# Aminopeptidase (LOC100811437) in Glycine max [I1JTZ0]

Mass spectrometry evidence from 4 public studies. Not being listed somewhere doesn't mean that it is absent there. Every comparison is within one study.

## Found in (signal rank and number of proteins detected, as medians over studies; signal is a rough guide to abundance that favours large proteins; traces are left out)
root: rank 260 of 5500 (1 study)
miso (microbial community with Glycine max): rank 260 of 1200 (1 study)
radicle: rank 500 of 3100 (1 study)
alternative protein food: rank 770 of 4300 (1 study)
tofu: rank 860 of 1300 (1 study)